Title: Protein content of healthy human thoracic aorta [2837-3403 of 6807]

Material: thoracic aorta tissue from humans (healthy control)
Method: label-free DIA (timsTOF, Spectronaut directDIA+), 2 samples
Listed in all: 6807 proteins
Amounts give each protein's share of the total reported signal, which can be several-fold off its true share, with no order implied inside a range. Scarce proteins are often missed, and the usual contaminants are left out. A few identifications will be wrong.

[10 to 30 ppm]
Mannosyltransferase (A0A087WZ62); C-X-C motif chemokine (A0A8I5KW61); Mth938 domain-containing protein (AAMDC); Alpha-aminoadipic semialdehyde synthase, mitochondrial (AASS); Phospholipid-transporting ATPase ABCA1 (ABCA1); Multidrug resistance-associated protein 1 (ABCC1); ATP-binding cassette sub-family D member 3 (ABCD3); Lysophosphatidylserine lipase ABHD12 (ABHD12); (Lyso)-N-acylphosphatidylethanolamine lipase (ABHD4); Abl interactor 1 (ABI1); Abl interactor 2 (ABI2); Acyl-CoA dehydrogenase family member 11 (ACAD11); Acetyl-CoA acetyltransferase, cytosolic (ACAT2); Golgi resident protein GCP60 (ACBD3); Long-chain-fatty-acid--CoA ligase 5 (ACSL5); Acyl-coenzyme A synthetase ACSM5, mitochondrial (ACSM5); Acetyl-coenzyme A synthetase 2-like, mitochondrial (ACSS1).
Adenosine deaminase (ADA); Disintegrin and metalloproteinase domain-containing protein 15 (ADAM15); 2-aminoethanethiol dioxygenase (ADO); ADP-ribosylhydrolase ARH3 (ADPRS); Proteasomal ubiquitin receptor ADRM1 (ADRM1); Afadin (AFDN); 1-acyl-sn-glycerol-3-phosphate acyltransferase alpha (AGPAT1); 1-acyl-sn-glycerol-3-phosphate acyltransferase gamma (AGPAT3); Type-1 angiotensin II receptor-associated protein (AGTRAP); Dol-P-Man:Man(7)GlcNAc(2)-PP-Dol alpha-1,6-mannosyltransferase (ALG12); Serine/threonine-protein phosphatase 6 regulatory ankyrin repeat subunit A (ANKRD28); AP-3 complex subunit sigma-1 (AP3S1); DNA dC->dU-editing enzyme APOBEC-3C (APOBEC3C); Apolipoprotein C-III (APOC3); Apolipoprotein L2 (APOL2); Rho GTPase-activating protein 17 (ARHGAP17); Rho guanine nucleotide exchange factor 1 (ARHGEF1).
Rho guanine nucleotide exchange factor 10 (ARHGEF10); Rho guanine nucleotide exchange factor 10-like protein (ARHGEF10L); Rho guanine nucleotide exchange factor 12 (ARHGEF12); E3 ubiquitin-protein ligase ARIH1 (ARIH1); ADP-ribosylation factor-like protein 2 (ARL2); Armadillo repeat-containing protein 1 (ARMC1); Armadillo repeat-containing protein 8 (ARMC8); Damage-control phosphatase ARMT1 (ARMT1); Arpin (ARPIN); Beta-arrestin-1 (ARRB1); Ecto-ADP-ribosyltransferase 4 (ART4); Argininosuccinate lyase (ASL); Tether containing UBX domain for GLUT4 (ASPSCR1); Ubiquitin-like modifier-activating enzyme ATG7 (ATG7); Phospholipid-transporting ATPase IG (ATP11C); ATPase inhibitor, mitochondrial (ATP5IF1); ATP synthase F(0) complex subunit e, mitochondrial (ATP5ME).
V-type proton ATPase 16 kDa proteolipid subunit c (ATP6V0C); BRISC and BRCA1-A complex member 2 (BABAM2); Barrier-to-autointegration factor (BANF1); Bcl-2-like protein 2 (BCL2L2); Bcl-2-associated transcription factor 1 (BCLAF1); Beclin-1 (BECN1); Golgi-resident adenosine 3',5'-bisphosphate 3'-phosphatase (BPNT2); Lys-63-specific deubiquitinase BRCC36 (BRCC3); Bromodomain and PHD finger-containing protein 3 (BRPF3); Transcription factor BTF3 (BTF3); Complement C1q tumor necrosis factor-related protein 3 (C1QTNF3); C2 domain-containing protein 2 (C2CD2); C2 domain-containing protein 5 (C2CD5); Calcium-binding protein 39-like (CAB39L); Multifunctional protein CAD (CAD); Cell adhesion molecule 2 (CADM2); Calpain-7 (CAPN7).
Calcium-regulated heat-stable protein 1 (CARHSP1); Histone-arginine methyltransferase CARM1 (CARM1); Caspase-4 (CASP4); Calsequestrin-2 (CASQ2); Coiled-coil domain-containing protein 50 (CCDC50); Coiled-coil domain-containing protein 6 (CCDC6); C-C motif chemokine 18 (CCL18); Vacuolar fusion protein CCZ1 homolog B (CCZ1B/CCZ1); CD276 antigen (CD276); ADP-ribosyl cyclase/cyclic ADP-ribose hydrolase 1 (CD38); Cadherin-11 (CDH11); CUGBP Elav-like family member 2 (CELF2); Ceramide synthase 2 (CERS2); Small ribosomal subunit protein mS37 (CHCHD1); Chitinase domain-containing protein 1 (CHID1); Charged multivesicular body protein 2B (CHMP2B); Cysteine and histidine-rich domain-containing protein 1 (CHORDC1).
Cholinephosphotransferase 1 (CHPT1); Protein farnesyltransferase subunit beta (CHURC1-FNTB); Cold-inducible RNA-binding protein (CIRBP); Cytoplasmic linker associated protein 2 (CLASP2); Chloride channel CLIC-like protein 1 (CLCC1); Claudin-5 (CLDN5); CAP-Gly domain-containing linker protein 1 (CLIP1); CAP-Gly domain-containing linker protein 2 (CLIP2); Protein canopy homolog 3 (CNPY3); Protein canopy homolog 4 (CNPY4); Conserved oligomeric Golgi complex subunit 8 (COG8); Collagen alpha-3(IV) chain (COL4A3); Coatomer subunit gamma-2 (COPG2); 2-methoxy-6-polyprenyl-1,4-benzoquinol methylase, mitochondrial (COQ5); Coronin-2B (CORO2B); Coronin-7 (CORO7); Cytochrome c oxidase assembly protein COX20, mitochondrial (COX20).
Carboxypeptidase E (CPE); Carboxypeptidase N catalytic chain (CPN1); Oxygen-dependent coproporphyrinogen-III oxidase, mitochondrial (CPOX); Cleavage and polyadenylation specificity factor subunit 6 (CPSF6); Cleavage and polyadenylation specificity factor subunit 7 (CPSF7); Probable carboxypeptidase X1 (CPXM1); Cyclic AMP-responsive element-binding protein 1 (CREB1); Casein kinase I isoform alpha (CSNK1A1); C-terminal-binding protein 1 (CTBP1); C-terminal-binding protein 2 (CTBP2); Cytochrome b5 (CYB5A); Cytochrome b-245 light chain (CYBA); Cytoglobin (CYGB); Cytochrome P450 7B1 (CYP7B1); D-2-hydroxyglutarate dehydrogenase, mitochondrial (D2HGDH); Disabled homolog 2 (DAB2); Disabled homolog 2-interacting protein (DAB2IP).
Dapper homolog 3 (DACT3); Small ribosomal subunit protein mS29 (DAP3); Dynactin subunit 6 (DCTN6); DNA damage-binding protein 2 (DDB2); Probable ATP-dependent RNA helicase DDX27 (DDX27); Sphingolipid delta(4)-desaturase DES1 (DEGS1); Derlin-1 (DERL1); Diacylglycerol O-acyltransferase 1 (DGAT1); Delta(24)-sterol reductase (DHCR24); Dihydroorotate dehydrogenase (quinone), mitochondrial (DHODH); 2-oxoadipate dehydrogenase complex component E1 (DHTKD1); Disco-interacting protein 2 homolog B (DIP2B); Disks large homolog 1 (DLG1); Dematin (DMTN); DnaJ homolog subfamily B member 6 (DNAJB6); Dynamin-1 (DNM1); Dedicator of cytokinesis 1 (DOCK1).
Dedicator of cytokinesis protein 11 (DOCK11); Dipeptidyl peptidase 4 (DPP4); Dpy-19 like C-mannosyltransferase 1 (DPY19L1); Protein C-mannosyl-transferase DPY19L3 (DPY19L3); Developmentally-regulated GTP-binding protein 1 (DRG1); Developmentally-regulated GTP-binding protein 2 (DRG2); Proteasome adapter and scaffold protein ECM29 (ECPAS); Endothelial differentiation-related factor 1 (EDF1); Protein EFR3 homolog B (EFR3B); Etoposide-induced protein 2.4 homolog (EI24); Translation initiation factor eIF2B subunit gamma (EIF2B3); Translation initiation factor eIF2B subunit delta (EIF2B4); Translation initiation factor eIF2B subunit epsilon (EIF2B5); Eukaryotic translation initiation factor 3 subunit G (EIF3G); Eukaryotic translation initiation factor 4H (EIF4H); EARP and GARP complex-interacting protein 1 (EIPR1); Engulfment and cell motility protein 2 (ELMO2).
ELMO domain-containing protein 2 (ELMOD2); Elongin-B (ELOB); Elongator complex protein 1 (ELP1); Elongator complex protein 3 (ELP3); ER membrane protein complex subunit 3 (EMC3); Enolase-phosphatase E1 (ENOPH1); Glutamyl aminopeptidase (ENPEP); Bifunctional epoxide hydrolase 2 (EPHX2); Endoplasmic reticulum aminopeptidase 2 (ERAP2); Endoplasmic reticulum-Golgi intermediate compartment protein 2 (ERGIC2); Endoplasmic reticulum lectin 1 (ERLEC1); Endoplasmic reticulum metallopeptidase 1 (ERMP1); Exocyst complex component 3 (EXOC3); Exocyst complex component 6 (EXOC6); Exocyst complex component 6B (EXOC6B); Exostosin-1 (EXT1); Protein FAM98A (FAM98A).
Protein FAM98B (FAM98B); Prolyl endopeptidase FAP (FAP); Fatty acyl-CoA reductase 1 (FAR1); Fibulin-7 (FBLN7); Fructose-1,6-bisphosphatase 1 (FBP1); F-box only protein 17 (FBXO17); High affinity immunoglobulin gamma Fc receptor I (FCGR1A); Ficolin-3 (FCN3); Squalene synthase (FDFT1); Fetuin-B (FETUB); Peptidyl-prolyl cis-trans isomerase FKBP7 (FKBP7); Formin-binding protein 1 (FNBP1); Fibronectin type III domain-containing protein 1 (FNDC1); Fibronectin type-III domain-containing protein 3A (FNDC3A); FRAS1-related extracellular matrix protein 1 (FREM1); Ferritin light chain (FTL); Tissue alpha-L-fucosidase (FUCA1).
Ras GTPase-activating protein-binding protein 2 (G3BP2); GTPase-activating protein and VPS9 domain-containing protein 1 (GAPVD1); H/ACA ribonucleoprotein complex subunit 1 (GAR1); Growth arrest-specific protein 7 (GAS7); Golgi-associated kinase 1B (GASK1B); Golgi-specific brefeldin A-resistance guanine nucleotide exchange factor 1 (GBF1); Elongation factor G, mitochondrial (GFM1); Glucose-fructose oxidoreductase domain-containing protein 1 (GFOD1); ARF GTPase-activating protein GIT1 (GIT1); Ganglioside GM2 activator (GM2A); Guanine nucleotide-binding protein-like 1 (GNL1); Golgin subfamily A member 3 (GOLGA3); Golgin subfamily A member 7 (GOLGA7); Protein GPR108 (GPR108); Alanine aminotransferase 2 (GPT2); G-rich sequence factor 1 (GRSF1); Glycogen synthase kinase-3 beta (GSK3B).
General transcription factor 3C polypeptide 4 (GTF3C4); GULP PTB domain containing engulfment adaptor 1 (GULP1); Granzyme K (GZMK); Hemoglobin subunit zeta (HBZ); HIG1 domain family member 2A, mitochondrial (HIGD2A); Protein Hikeshi (HIKESHI); HLA class II histocompatibility antigen, DM alpha chain (HLA-DMA); Protein Hook homolog 3 (HOOK3); Iron-sulfur cluster assembly factor IBA57, mitochondrial (IBA57); Insulin degrading enzyme (IDE); Interferon-induced protein with tetratricopeptide repeats 5 (IFIT5); Immunoglobulin heavy variable 3-43 (IGHV3-43); Immunoglobulin heavy variable 4-28 (IGHV4-28); Protein Red (IK); Inhibitor of nuclear factor kappa-B kinase-interacting protein (IKBIP); Interleukin-6 receptor subunit beta (IL6ST); Insulin receptor (INSR).
IQ motif and SEC7 domain-containing protein 1 (IQSEC1); Interferon regulatory factor 2-binding protein 2 (IRF2BP2); Interferon regulatory factor 3 (IRF3); Immunity-related GTPase family Q protein (IRGQ); E3 ubiquitin-protein ligase Itchy homolog (ITCH); Integrin alpha-10 (ITGA10); Integrin alpha-IIb (ITGA2B); Integral membrane protein 2B (ITM2B); Inosine triphosphate pyrophosphatase (ITPA); Tyrosine-protein kinase JAK1 (JAK1); KN motif and ankyrin repeat domain-containing protein 1 (KANK1); BTB/POZ domain-containing adapter for CUL3-mediated RhoA degradation protein 3 (KCTD10); Alpha-ketoglutarate dehydrogenase component 4 (KGD4); Sickle tail protein homolog (KIAA1217); Uncharacterized protein KIAA2013 (KIAA2013); Kin of IRRE-like protein 1 (KIRREL1); Leukocyte associated immunoglobulin like receptor 1 (LAIR1).
Leukocyte cell-derived chemotaxin-2 (LECT2); Inner nuclear membrane protein Man1 (LEMD3); LETM1 domain-containing protein 1 (LETMD1); Galectin-9 (LGALS9); Legumain (LGMN); LHFPL tetraspan subfamily member 2 protein (LHFPL2); Leukocyte immunoglobulin-like receptor subfamily B member 5 (LILRB5); Protein lin-7 homolog C (LIN7C); Lysosomal acid lipase/cholesteryl ester hydrolase (LIPA); LRRN4 C-terminal-like protein (LRRN4CL); U6 snRNA-associated Sm-like protein LSm2 (LSM2); U6 snRNA-associated Sm-like protein LSm4 (LSM4); Putative RNA-binding protein Luc7-like 1 (LUC7L); Lymphocyte antigen 75 (LY75); Melanoma-associated antigen D2 (MAGED2); Alpha-mannosidase 2 (MAN2A1); Alpha-mannosidase 2C1 (MAN2C1).
Microtubule-associated protein 1A (MAP1A); Microtubule-associated protein 1 light chain 3 beta 2 (MAP1LC3B2/MAP1LC3B); Microtubule-associated protein (MAP2); Dual specificity mitogen-activated protein kinase kinase 3 (MAP2K3); Mitogen-activated protein kinase kinase kinase kinase 4 (MAP4K4); Mitogen-activated protein kinase 9 (MAPK9); Microtubule-associated protein RP/EB family member 1 (MAPRE1); Microtubule-associated protein RP/EB family member 2 (MAPRE2); Microtubule-associated protein RP/EB family member 3 (MAPRE3); E3 ubiquitin-protein ligase MARCHF5 (MARCHF5); Myristoylated alanine-rich C-kinase substrate (MARCKS); Meiosis regulator and mRNA stability factor 1 (MARF1); Methyl-CpG-binding domain protein 2 (MBD2); MTOR-associated protein MEAK7 (MEAK7); Melanotransferrin (MELTF); Protein MEMO1 (MEMO1); Meteorin-like protein (METRNL).
Transport and Golgi organization protein 1 homolog (MIA3); E3 ubiquitin-protein ligase Midline-1 (MID1); Matrix metalloproteinase-14 (MMP14); Macrophage-expressed gene 1 protein (MPEG1); Large ribosomal subunit protein uL11m (MRPL11); Large ribosomal subunit protein bL17m (MRPL17); Large ribosomal subunit protein mL37 (MRPL37); Large ribosomal subunit protein mL39 (MRPL39); Large ribosomal subunit protein mL43 (MRPL43); Large ribosomal subunit protein uL29m (MRPL47); Large ribosomal subunit protein bL9m (MRPL9); Small ribosomal subunit protein bS16m (MRPS16); Small ribosomal subunit protein mS22 (MRPS22); Small ribosomal subunit protein mS27 (MRPS27); Small ribosomal subunit protein mS33 (MRPS33); Small ribosomal subunit protein mS34 (MRPS34); Ribosome-recycling factor, mitochondrial (MRRF).
Metastasis-associated protein MTA1 (MTA1); Metastasis-associated protein MTA2 (MTA2); Phosphatidylinositol-3-phosphate phosphatase MTMR1 (MTMR1); Phosphatidylinositol-3,5-bisphosphate 3-phosphatase MTMR6 (MTMR6); Protein MTSS 1 (MTSS1); Metaxin-2 (MTX2); E3 ubiquitin-protein ligase MYCBP2 (MYCBP2); Myelin expression factor 2 (MYEF2); Myosin-4 (MYH4); Myosin-6 (MYH6); Unconventional myosin-IXa (MYO9A); Unconventional myosin-IXb (MYO9B); N-alpha-acetyltransferase 10 (NAA10); Nuclear autoantigenic sperm protein (NASP); NAD(P)H-hydrate epimerase (NAXE); Nibrin (NBN); NCK-interacting protein with SH3 domain (NCKIPSD).
Nuclear receptor coactivator 5 (NCOA5); NADH dehydrogenase [ubiquinone] 1 alpha subcomplex subunit 4-like 2 (NDUFA4L2); NADH dehydrogenase [ubiquinone] 1 alpha subcomplex assembly factor 2 (NDUFAF2); NADH dehydrogenase [ubiquinone] 1 beta subcomplex subunit 4 (NDUFB4); NADH dehydrogenase [ubiquinone] 1 beta subcomplex subunit 9 (NDUFB9); NADH dehydrogenase [ubiquinone] iron-sulfur protein 5 (NDUFS5); NADH dehydrogenase [ubiquinone] flavoprotein 2, mitochondrial (NDUFV2); Nuclear factor 1 C-type (NFIC); Na(+)/H(+) exchange regulatory cofactor NHE-RF2 (NHERF2); NLR family member X1 (NLRX1); Noggin (NOG); NPC intracellular cholesterol transporter 1 (NPC1); 5'(3')-deoxyribonucleotidase, cytosolic type (NT5C); Netrin-1 (NTN1); Cancer-related nucleoside-triphosphatase (NTPCR); Iron-sulfur cluster transfer protein NUBPL (NUBPL); Cleavage and polyadenylation specificity factor subunit 5 (NUDT21).
Diphosphoinositol polyphosphate phosphohydrolase 2 (NUDT4); Nuclear pore complex protein Nup133 (NUP133); Nuclear pore complex protein Nup205 (NUP205); Nuclear pore complex protein Nup214 (NUP214); Nucleoporin p54 (NUP54); Nuclear pore complex protein Nup85 (NUP85); Nuclear pore complex protein Nup93 (NUP93); Protein odr-4 homolog (ODR4); Oxysterol-binding protein-related protein 1 (OSBPL1A); Osteopetrosis-associated transmembrane protein 1 (OSTM1); Phosphofurin acidic cluster sorting protein 1 (PACS1); PALM2-AKAP2 fusion protein (PALM2AKAP2); Pantothenate kinase 2, mitochondrial (PANK2); Bifunctional 3'-phosphoadenosine 5'-phosphosulfate synthase 2 (PAPSS2); Protein mono-ADP-ribosyltransferase PARP4 (PARP4); Beta-parvin (PARVB); Protein PAXX (PAXX).
PEST proteolytic signal-containing nuclear protein (PCNP); Phosphatidylcholine transfer protein (PCTP); Prenylcysteine oxidase 1-like (PCYOX1L); 2',5'-phosphodiesterase 12 (PDE12); cGMP-inhibited 3',5'-cyclic phosphodiesterase 3A (PDE3A); Rod cGMP-specific 3',5'-cyclic phosphodiesterase subunit beta (PDE6B); Retinal rod rhodopsin-sensitive cGMP 3',5'-cyclic phosphodiesterase subunit delta (PDE6D); [Pyruvate dehydrogenase (acetyl-transferring)] kinase isozyme 2, mitochondrial (PDK2); [Pyruvate dehydrogenase [acetyl-transferring]]-phosphatase 1, mitochondrial (PDP1); Sister chromatid cohesion protein PDS5 homolog B (PDS5B); Pyridoxal-dependent decarboxylase domain-containing protein 1 (PDXDC1); Chronophin (PDXP); Astrocytic phosphoprotein PEA-15 (PEA15); Prefoldin subunit 2 (PFDN2); Geranylgeranyl transferase type-1 subunit beta (PGGT1B); Pleckstrin homology-like domain family B member 1 (PHLDB1); GPI-anchor transamidase component PIGT (PIGT).
Phosphatidylinositol 4-phosphate 3-kinase C2 domain-containing subunit alpha (PIK3C2A); Phosphatidylinositol 3-kinase catalytic subunit type 3 (PIK3C3); Peptidyl-prolyl cis-trans isomerase NIMA-interacting 4 (PIN4); Type 1 phosphatidylinositol 4,5-bisphosphate 4-phosphatase (PIP4P1); Membrane-associated phosphatidylinositol transfer protein 1 (PITPNM1); Polycystin-2 (PKD2); Cytosolic phospholipase A2 (PLA2G4A); Phospholipase B-like 1 (PLBD1); Phospholipase D1 (PLD1); Pleckstrin (PLEK); Plexin domain-containing protein 1 (PLXDC1); Phosphomannomutase 2 (PMM2); RNA-binding protein PNO1 (PNO1); Calcium-independent phospholipase A2-gamma (PNPLA8); Pyridoxine-5'-phosphate oxidase (PNPO); DNA-directed RNA polymerase II subunit RPB1 (POLR2A); DNA-directed RNA polymerases I, II, and III subunit RPABC1 (POLR2E).
Phosphopantothenate--cysteine ligase (PPCS); Peptidyl-prolyl cis-trans isomerase H (PPIH); Peptidyl-prolyl cis-trans isomerase-like 3 (PPIL3); Protein phosphatase 1G (PPM1G); Serine/threonine-protein phosphatase 2A 56 kDa regulatory subunit alpha isoform (PPP2R5A); Serine/threonine-protein phosphatase 2A 56 kDa regulatory subunit gamma isoform (PPP2R5C); Serine/threonine-protein phosphatase 4 catalytic subunit (PPP4C); Prolyl endopeptidase-like (PREPL); U4/U6 small nuclear ribonucleoprotein Prp31 (PRPF31); Phosphoribosyl pyrophosphate synthase-associated protein 1 (PRPSAP1); Protein prune homolog 2 (PRUNE2); Phosphoserine aminotransferase (PSAT1); Proteasome subunit beta type-9 (PSMB9); Proteasome inhibitor PI31 subunit (PSMF1); Proline-serine-threonine phosphatase-interacting protein 1 (PSTPIP1); Polypyrimidine tract-binding protein 2 (PTBP2); Small ribosomal subunit protein mS39 (PTCD3).
N-acetyltaurine hydrolase (PTER); Prostaglandin reductase 2 (PTGR2); Inactive tyrosine-protein kinase 7 (PTK7); Tyrosine-protein phosphatase non-receptor type 23 (PTPN23); Pentraxin-related protein PTX3 (PTX3); Poly(U)-binding-splicing factor PUF60 (PUF60); Paxillin (PXN); Pyrroline-5-carboxylate reductase 3 (PYCR3); Queuosine 5'-phosphate N-glycosylase/hydrolase (QNG1); Glutaminyl-peptide cyclotransferase-like protein (QPCTL); Ras-related protein Rab-7L1 (RAB29); Ras-related protein Rab-3D (RAB3D); Rab3 GTPase-activating protein catalytic subunit (RAB3GAP1); Rab3 GTPase-activating protein non-catalytic subunit (RAB3GAP2); Ras-related protein Rab-4A (RAB4A); Ras-related protein Rab-4B (RAB4B); DNA repair protein RAD50 (RAD50).
RAF proto-oncogene serine/threonine-protein kinase (RAF1); Rap guanine nucleotide exchange factor 2 (RAPGEF2); Ras-associated and pleckstrin homology domains-containing protein 1 (RAPH1); Ras GTPase-activating protein 4 (RASA4); RB1-inducible coiled-coil protein 1 (RB1CC1); RNA-binding protein 10 (RBM10); RNA-binding protein 25 (RBM25); RNA-binding protein 39 (RBM39); RNA-binding motif, single-stranded-interacting protein 2 (RBMS2); RNA-binding motif, single-stranded-interacting protein 3 (RBMS3); RCC1-like G exchanging factor-like protein (RCC1L); Protein RCC2 (RCC2); Retinol dehydrogenase 13 (RDH13); Oligoribonuclease, mitochondrial (REXO2); Inactive rhomboid protein 1 (RHBDF1); Chaperone Ric-8A (RIC8A); Regulator of microtubule dynamics protein 3 (RMDN3).
Required for meiotic nuclear division protein 1 homolog (RMND1); Eosinophil cationic protein (RNASE3); Ribonuclease K6 (RNASE6); Replication protein A 32 kDa subunit (RPA2); Ribose-5-phosphate isomerase (RPIA); Large ribosomal subunit protein P2 (RPLP2); Ribosomal protein S6 kinase alpha-4 (RPS6KA4); Ribonucleoside-diphosphate reductase subunit M2 B (RRM2B); U3 small nucleolar RNA-interacting protein 2 (RRP9); RNA 3'-terminal phosphate cyclase (RTCA); Reticulon-1 (RTN1); RUN and FYVE domain-containing protein 1 (RUFY1); Spliceosome associated factor 3, U4/U6 recycling protein (SART3); Myotubularin-related protein 13 (SBF2); Secretory carrier-associated membrane protein 3 (SCAMP3); Protein SCO1 homolog, mitochondrial (SCO1); Retinoid-inducible serine carboxypeptidase (SCPEP1).
Protein sidekick-1 (SDK1); Protein transport protein Sec16A (SEC16A); Protein transport protein Sec24B (SEC24B); Nucleoporin SEH1 (SEH1L); Septin-4 (SEPTIN4); SERPINE1 mRNA-binding protein 1 (SERBP1); Serine incorporator 3 (SERINC3); Thyroxine-binding globulin (SERPINA7); Splicing factor 3A subunit 1 (SF3A1); Splicing factor 3A subunit 2 (SF3A2); Splicing factor 3A subunit 3 (SF3A3); N-sulphoglucosamine sulphohydrolase (SGSH); Sedoheptulokinase (SHPK); Nucleotide exchange factor SIL1 (SIL1); Tyrosine-protein phosphatase non-receptor type substrate 1 (SIRPA); NAD-dependent protein deacetylase sirtuin-2 (SIRT2); Superkiller complex protein 2 (SKIC2).
Monocarboxylate transporter 8 (SLC16A2); Thiamine transporter 2 (SLC19A3); Solute carrier family 25 member 16 (SLC25A16); Proton-coupled zinc antiporter SLC30A9, mitochondrial (SLC30A9); Adenosine 3'-phospho 5'-phosphosulfate transporter 1 (SLC35B2); Glucose-6-phosphate exchanger SLC37A4 (SLC37A4); Zinc transporter ZIP11 (SLC39A11); Proton-coupled folate transporter (SLC46A1); SAFB-like transcription modulator (SLTM); Stromal membrane-associated protein 1 (SMAP1); SWI/SNF-related matrix-associated actin-dependent regulator of chromatin subfamily A member 5 (SMARCA5); Structural maintenance of chromosomes flexible hinge domain-containing protein 1 (SMCHD1); Synaptosomal-associated protein 23 (SNAP23); Sorting nexin-12 (SNX12); Sorting nexin-17 (SNX17); Signal peptide peptidase-like 2A (SPPL2A); SPRY domain-containing protein 7 (SPRYD7).
Signal recognition particle 9 kDa protein (SRP9); Signal recognition particle receptor subunit alpha (SRPRA); Serrate RNA effector molecule homolog (SRRT); Soluble scavenger receptor cysteine-rich domain-containing protein SSC5D (SSC5D); START domain-containing protein 10 (STARD10); Metalloreductase STEAP3 (STEAP3); Serine/threonine-protein kinase 24 (STK24); Serine/threonine-protein kinase 25 (STK25); Stathmin (STMN1); Striatin-interacting protein 1 (STRIP1); Syntaxin-11 (STX11); Syntaxin-8 (STX8); Protein SGT1 homolog (SUGT1); Small ubiquitin-related modifier 1 (SUMO1); Transcription elongation factor SPT4 (SUPT4H1); Transcription elongation factor SPT5 (SUPT5H); Sushi, von Willebrand factor type A, EGF and pentraxin domain-containing protein 1 (SVEP1).
Nesprin-3 (SYNE3); Translational activator of cytochrome c oxidase 1 (TACO1); ABC-type antigen peptide transporter (TAP2); Tax1-binding protein 1 (TAX1BP1); TBC1 domain family member 24 (TBC1D24); F-box-like/WD repeat-containing protein TBL1XR1 (TBL1XR1); Transducin beta-like protein 2 (TBL2); Transcription elongation factor A protein 1 (TCEA1); Transcription elongation regulator 1 (TCERG1); THO complex subunit 1 (THOC1); Thyroid hormone receptor-associated protein 3 (THRAP3); Mitochondrial import inner membrane translocase subunit Tim23 (TIMM23); Mitochondrial import inner membrane translocase subunit Tim29 (TIMM29); Transmembrane 6 superfamily member 1 (TM6SF1); Transmembrane 9 superfamily member 4 (TM9SF4); Bax inhibitor 1 (TMBIM6); Transmembrane protein 192 (TMEM192).
Transmembrane protein 214 (TMEM214); Transmembrane protein 50A (TMEM50A); Transmembrane protein 70, mitochondrial (TMEM70); Protein O-mannosyl-transferase TMTC3 (TMTC3); Transmembrane and ubiquitin-like domain-containing protein 1 (TMUB1); Tumor necrosis factor receptor superfamily member 11B (TNFRSF11B); 182 kDa tankyrase-1-binding protein (TNKS1BP1); Two pore channel protein 1 (TPCN1); Translocating chain-associated membrane protein 1 (TRAM1); Trafficking protein particle complex subunit 12 (TRAPPC12); Tripartite motif-containing protein 3 (TRIM3); E3 ubiquitin-protein ligase TRIM4 (TRIM4); Tripartite motif-containing protein 5 (TRIM5); TRIO and F-actin-binding protein (TRIOBP); Transient receptor potential cation channel subfamily M member 4 (TRPM4); Translin-associated protein X (TSNAX); Tetraspanin-4 (TSPAN4).
Tetraspanin-7 (TSPAN7); Gamma-tubulin complex component 2 (TUBGCP2); Thioredoxin domain-containing protein 9 (TXNDC9); NEDD8-activating enzyme E1 catalytic subunit (UBA3); Ubiquitin-like modifier-activating enzyme 5 (UBA5); Ubiquitin-like protein 5 (UBL5); Ubiquitin-like domain-containing CTD phosphatase 1 (UBLCP1); Nucleolar transcription factor 1 (UBTF); Protein unc-119 homolog A (UNC119); Cytochrome b-c1 complex subunit 7 (UQCRB); Uroporphyrinogen decarboxylase (UROD); USP6 N-terminal-like protein (USP6NL); Protein VAC14 homolog (VAC14); Vasorin (VASN); Synaptic vesicle membrane protein VAT-1 homolog-like (VAT1L); Prefoldin subunit 3 (VBP1); Vacuolar protein sorting-associated protein 11 homolog (VPS11).
Vacuolar protein-sorting-associated protein 25 (VPS25); Vacuolar protein sorting-associated protein 26B (VPS26B); Vacuolar protein sorting-associated protein 33A (VPS33A); Vacuolar protein sorting-associated protein 45 (VPS45); Vacuolar protein sorting-associated protein 51 homolog (VPS51); V-type immunoglobulin domain-containing suppressor of T-cell activation (VSIR); Vacuolar protein sorting-associated protein VTA1 homolog (VTA1); von Willebrand factor A domain-containing protein 8 (VWA8); Tryptophan--tRNA ligase, mitochondrial (WARS2); WASH complex subunit 3 (WASHC3); WASH complex subunit 4 (WASHC4); Actin nucleation-promoting factor WASL (WASL); WD repeat-containing protein 26 (WDR26); WD repeat-containing protein 44 (WDR44); WD repeat-containing protein 5 (WDR5); WD repeat domain phosphoinositide-interacting protein 2 (WIPI2); Protein Wnt-6 (WNT6).
Exportin-T (XPOT); Protein YIF1A (YIF1A); YTH domain-containing family protein 3 (YTHDF3); Zinc finger CCCH-type antiviral protein 1-like (ZC3HAV1L); BUB3-interacting and GLEBS motif-containing protein ZNF207 (ZNF207); Centromere/kinetochore protein zw10 homolog (ZW10).